**Subcellular localization map of proteins in human MCF7 breast cancer cells (1 to 406 of 2842)**

MCF7 is an estrogen receptor-positive breast cancer line. Cells were fractionated by sequential detergent extraction and centrifugation, each fraction was quantified by isobaric-tag mass spectrometry, and proteins were assigned to compartments according to how closely their fraction profiles matched those of marker proteins.

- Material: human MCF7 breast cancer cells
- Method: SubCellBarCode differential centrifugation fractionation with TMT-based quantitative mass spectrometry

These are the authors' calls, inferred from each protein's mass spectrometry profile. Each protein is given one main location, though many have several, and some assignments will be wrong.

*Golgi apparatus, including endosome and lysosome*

| gene | note |
| --- | --- |
| ABCA2 |  |
| ABCA3 |  |
| ABCC10 | UniProt gives cell membrane and basolateral cell membrane |
| ABCD4 |  |
| ABCG2 | UniProt gives cell membrane and apical cell membrane |
| ABHD17B |  |
| ACP2 |  |
| ANGEL1 |  |
| ANKRD27 |  |
| AP1AR |  |
| APLP2 | UniProt gives cell membrane and nucleus |
| APP |  |
| ARFRP1 |  |
| ARL1 |  |
| ARL13B | UniProt gives cell projection and cilium membrane |
| ARL8A |  |
| ARL8B |  |
| ASPM | UniProt gives cytoplasm and cytoskeleton |
| ATG9A |  |
| ATP11A |  |
| ATP11B |  |
| ATP13A2 |  |
| ATP13A3 |  |
| ATP2C1 |  |
| ATP6V0A1 | UniProt gives cytoplasmic vesicle and clathrin-coated vesicle membrane |
| ATP6V0A2 |  |
| ATP6V0D1 |  |
| ATP7A |  |
| ATP7B |  |
| ATP8A1 |  |
| ATP9A |  |
| ATP9B |  |
| B3GALT6 |  |
| B3GAT3 |  |
| B4GALT1 |  |
| B4GALT3 |  |
| B4GALT4 |  |
| B4GALT5 |  |
| BET1 |  |
| BET1L |  |
| BLOC1S1 |  |
| BLZF1 |  |
| C1GALT1 |  |
| C1GALT1C1 |  |
| C2CD3 | UniProt gives cytoplasm and cytoskeleton |
| C6orf47 |  |
| CANT1 |  |
| CAV1 |  |
| CCDC138 |  |
| CCDC14 | UniProt gives cytoplasm and cytoskeleton |
| CCDC77 |  |
| CD320 | UniProt gives cell membrane |
| CD63 |  |
| CHPF |  |
| CHST12 |  |
| CHST14 |  |
| CHSY1 |  |
| CLCN3 |  |
| CLCN5 |  |
| CLCN7 |  |
| CLN3 |  |
| CLSTN1 |  |
| CPD | UniProt gives cell membrane |
| CPE | UniProt gives cytoplasmic vesicle and secretory vesicle |
| CST3 | UniProt gives secreted |
| DAGLB | UniProt gives cell membrane |
| DESI2 | UniProt gives cytoplasm |
| DNAJC13 |  |
| DNAJC5 | UniProt gives cytoplasm and cytosol |
| DSE |  |
| DZIP3 | UniProt gives cytoplasm |
| EBAG9 |  |
| ECE1 | UniProt gives cell membrane |
| ENDOD1 | UniProt gives secreted |
| ENPP4 | UniProt gives cell membrane |
| ENTPD6 |  |
| EPDR1 |  |
| ERGIC2 |  |
| ERGIC3 |  |
| EXTL2 | UniProt gives endoplasmic reticulum and secreted |
| EXTL3 |  |
| F3 |  |
| FAM177A1 |  |
| FAM219A |  |
| FAM3C | UniProt gives secreted and cytoplasmic vesicle |
| FKRP |  |
| FLOT2 |  |
| FRRS1 |  |
| FUT8 |  |
| GALNT1 |  |
| GALNT2 |  |
| GALNT6 |  |
| GALNT7 |  |
| GINM1 |  |
| GLB1L2 | UniProt gives secreted |
| GLCE |  |
| GLG1 |  |
| GLT8D1 |  |
| GM2A |  |
| GOLGA2 |  |
| GOLGA5 |  |
| GOLGB1 |  |
| GOLIM4 |  |
| GOLM1 |  |
| GOLT1B |  |
| GORASP2 |  |
| GOSR1 |  |
| GPR107 |  |
| GPR108 |  |
| HERC2 | UniProt gives cytoplasm and cytoskeleton |
| HERC5 | UniProt gives cytoplasm and perinuclear region |
| HGSNAT |  |
| HS2ST1 |  |
| HS6ST2 |  |
| IGF2R |  |
| ITFG1 | UniProt gives secreted and membrane |
| ITM2B |  |
| ITM2C |  |
| KIAA0319L |  |
| KIAA2013 |  |
| KXD1 |  |
| LAMP1 |  |
| LAMP2 |  |
| LAMTOR1 |  |
| LAMTOR2 |  |
| LAMTOR3 |  |
| LAMTOR4 |  |
| LDLR |  |
| LMAN1 |  |
| LMAN2 |  |
| LMAN2L |  |
| LMBRD1 |  |
| LMBRD2 | UniProt gives cell membrane |
| LMTK2 |  |
| LNPEP | UniProt gives cell membrane and secreted |
| LRCH4 | UniProt gives cell membrane |
| LRP1 |  |
| M6PR |  |
| MAN1A1 |  |
| MAN1A2 |  |
| MAN1B1 | UniProt gives endoplasmic reticulum |
| MAN2A1 |  |
| MANEA |  |
| MANEAL |  |
| MDK | UniProt gives secreted |
| MFGE8 |  |
| MFSD1 |  |
| MFSD5 | UniProt gives cell membrane |
| MFSD8 |  |
| MGAT1 |  |
| MGAT2 |  |
| MGAT4B |  |
| MGAT5 |  |
| MRC2 |  |
| MYOF | UniProt gives cell membrane and nucleus |
| NDFIP1 |  |
| NDFIP2 |  |
| NDST1 |  |
| NEURL4 | UniProt gives cytoplasm and cytoskeleton |
| NIPA2 |  |
| NPC1 |  |
| NRSN2 |  |
| NSF | UniProt gives cytoplasm |
| PI4K2A |  |
| PI4K2B |  |
| PLD1 |  |
| PODXL | UniProt gives apical cell membrane and cell projection |
| POMGNT1 |  |
| PPM1L |  |
| PSAP |  |
| PSEN2 |  |
| PTGFRN |  |
| PTPRJ | UniProt gives cell membrane and cell projection |
| PTTG1IP |  |
| QSOX2 |  |
| RAB11B |  |
| RAB11FIP1 |  |
| RAB11FIP2 |  |
| RAB14 |  |
| RAB17 |  |
| RAB1A |  |
| RAB1B | UniProt gives cytoplasm and membrane |
| RAB2A |  |
| RAB2B |  |
| RAB30 |  |
| RAB32 | UniProt gives mitochondrion and cytoplasmic vesicle |
| RAB33B |  |
| RAB39B |  |
| RAB43 |  |
| RAB4A |  |
| RAB6A |  |
| RAB6B |  |
| RAB9A |  |
| RAB9B | UniProt gives cell membrane and cytoplasmic vesicle |
| RABAC1 |  |
| RDH10 | UniProt gives microsome membrane and endoplasmic reticulum |
| REEP5 | UniProt gives endoplasmic reticulum and sarcoplasmic reticulum membrane |
| RER1 |  |
| RFNG |  |
| RNF13 |  |
| RNF130 |  |
| RNF167 |  |
| RNFT1 | UniProt gives endoplasmic reticulum |
| RRAS | UniProt gives cell membrane |
| RTN1 |  |
| RTN3 |  |
| RTN4 | UniProt gives endoplasmic reticulum and cell membrane |
| RUSC1 |  |
| SCAMP1 |  |
| SCAMP2 |  |
| SCAMP3 |  |
| SCAMP4 |  |
| SCARB2 |  |
| SCFD1 |  |
| SEMA3C | UniProt gives secreted |
| SEMA4C | UniProt gives postsynaptic density membrane and cytoplasmic vesicle |
| SERINC1 | UniProt gives endoplasmic reticulum |
| SERINC3 |  |
| SFT2D2 |  |
| SFT2D3 |  |
| SGMS1 |  |
| SLC12A4 | UniProt gives cell membrane |
| SLC12A9 |  |
| SLC15A4 |  |
| SLC20A2 | UniProt gives cell membrane and apical cell membrane |
| SLC2A8 | UniProt gives cell membrane and cytoplasmic vesicle membrane |
| SLC30A5 |  |
| SLC30A6 |  |
| SLC30A7 |  |
| SLC35A1 |  |
| SLC35A2 |  |
| SLC35A5 |  |
| SLC35B2 |  |
| SLC35F2 |  |
| SLC35F6 |  |
| SLC38A1 | UniProt gives cell membrane |
| SLC38A10 |  |
| SLC38A7 |  |
| SLC38A9 |  |
| SLC39A1 | UniProt gives cell membrane and endoplasmic reticulum |
| SLC7A1 | UniProt gives cell membrane |
| SLC7A6 | UniProt gives cell membrane |
| SLC9A6 |  |
| SLCO4C1 | UniProt gives basolateral cell membrane |
| SNX30 |  |
| SNX4 |  |
| SORL1 |  |
| SORT1 |  |
| SPICE1 | UniProt gives cytoplasm and cytoskeleton |
| SPNS1 |  |
| SPRYD3 |  |
| SPRYD7 |  |
| STARD3 |  |
| STARD3NL |  |
| STC2 | UniProt gives secreted |
| STK11IP | UniProt gives cytoplasm |
| STMN3 |  |
| STOM | UniProt gives cell membrane and cytoplasm |
| STX10 |  |
| STX12 |  |
| STX16 |  |
| STX3 | UniProt gives apical cell membrane and nucleus |
| STX5 |  |
| STX6 |  |
| STX7 |  |
| STX8 |  |
| SVIL | UniProt gives cell membrane and cytoplasm |
| SYNGR1 | UniProt gives cytoplasmic vesicle and secretory vesicle |
| SYNGR2 | UniProt gives cytoplasmic vesicle membrane and cytoplasmic vesicle |
| SYPL1 | UniProt gives cytoplasmic vesicle membrane and melanosome |
| SYT1 | UniProt gives cytoplasmic vesicle and secretory vesicle membrane |
| SYT7 |  |
| TBC1D31 | UniProt gives cytoplasm and cytoskeleton |
| TEX2 | UniProt gives endoplasmic reticulum and nucleus |
| TFRC | UniProt gives cell membrane and melanosome |
| TGOLN2 |  |
| TM7SF3 | UniProt gives cell membrane |
| TM9SF2 |  |
| TM9SF3 |  |
| TM9SF4 |  |
| TMED1 |  |
| TMED10 |  |
| TMED2 |  |
| TMED3 |  |
| TMED4 | UniProt gives endoplasmic reticulum |
| TMED9 |  |
| TMEM106B |  |
| TMEM106C | UniProt gives endoplasmic reticulum and membrane |
| TMEM115 |  |
| TMEM165 |  |
| TMEM168 | UniProt gives nucleus |
| TMEM175 |  |
| TMEM179B |  |
| TMEM181 |  |
| TMEM184C |  |
| TMEM192 |  |
| TMEM50A |  |
| TMEM59 |  |
| TMEM63A |  |
| TMEM87A |  |
| TMEM87B |  |
| TMF1 |  |
| TPRA1 |  |
| TRIM14 | UniProt gives mitochondrion and cytoplasmic vesicle |
| TSPAN3 |  |
| TSPAN4 | UniProt gives cell membrane |
| TSPAN6 |  |
| TTC3 |  |
| TTYH3 | UniProt gives cell membrane |
| UBIAD1 |  |
| USP12 | UniProt gives nucleus and cytoplasm |
| USP46 | UniProt gives cytoplasm |
| UXS1 |  |
| VAMP3 |  |
| VAMP4 |  |
| VAMP7 |  |
| VAMP8 |  |
| VTI1A |  |
| WDFY1 |  |
| WWP1 | UniProt gives cytoplasm and cell membrane |
| WWP2 | UniProt gives nucleus |
| XYLT2 |  |
| YIF1A |  |
| YIPF1 |  |
| YIPF2 |  |
| YIPF3 |  |
| YIPF4 |  |
| YIPF5 |  |
| YIPF6 |  |
| ZC3HAV1 | UniProt gives cytoplasm and nucleus |
| ZDHHC13 |  |
| ZDHHC17 |  |
| ZDHHC3 |  |
| ZFPL1 |  |

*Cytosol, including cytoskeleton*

| symbol | note |
| --- | --- |
| AACS |  |
| AAMDC |  |
| ABCF1 |  |
| ABL1 |  |
| ABR | UniProt gives cell projection and dendritic spine |
| ABRACL |  |
| ACAP2 | UniProt gives cell membrane and endosome membrane |
| ACAT2 |  |
| ACBD7 |  |
| ACOT11 |  |
| ACSS2 |  |
| ACTR2 |  |
| ACTR3 |  |
| AHR |  |
| AHSA1 |  |
| AKAP13 |  |
| AKAP9 |  |
| ALDH1A3 |  |
| ALDH9A1 |  |
| ALDOC |  |
| ALS2 |  |
| AMN1 |  |
| ANKHD1 |  |
| ANKMY2 | UniProt gives cell projection and cilium |
| ANKRD28 |  |
| ANKRD44 |  |
| ANKRD50 | UniProt gives endosome |
| ANXA1 |  |
| ANXA5 |  |
| ANXA6 |  |
| ANXA7 |  |
| AP1G1 |  |
| AP1G2 |  |
| AP1M1 |  |
| AP1S1 |  |
| AP3B1 |  |
| AP3D1 |  |
| AP3M1 |  |
| AP3S1 |  |
| AP4E1 | UniProt gives Golgi |
| APPL1 |  |
| ARCN1 |  |
| ARFGAP3 |  |
| ARFGEF1 |  |
| ARHGAP35 |  |
| ARHGDIA |  |
| ARL6 |  |
| ARMC6 |  |
| ARMC9 |  |
| ARPC1B |  |
| ARPC2 |  |
| ARPC5L |  |
| ASAP1 |  |
| ASAP2 |  |
| ASAP3 |  |
| ASPSCR1 |  |
| ATE1 |  |
| ATG2B | UniProt gives preautophagosomal structure membrane and lipid droplet |
| ATG4A |  |
| ATG5 |  |
| ATG7 |  |
| ATIC |  |
| ATP6V1A |  |
| ATP6V1C1 |  |
| ATP6V1E1 |  |
| ATXN2 |  |
| AVEN | UniProt gives endomembrane system |
| AVL9 | UniProt gives recycling endosome and membrane |
| BAG1 |  |
| BAX |  |
| BCAS3 |  |
| BCR | UniProt gives postsynaptic density and cell projection |

The mitochondrial classes are coherent: matrix enzymes such as IDH2, TUFM and CLPX separate from inner-membrane proteins such as SDHB, OPA1 and respiratory-chain subunits. The dense nucleosol class mixes ribosomal proteins with splicing and chromatin factors such as PRPF8 and SIN3A. It reflects co-sedimentation rather than a single organelle.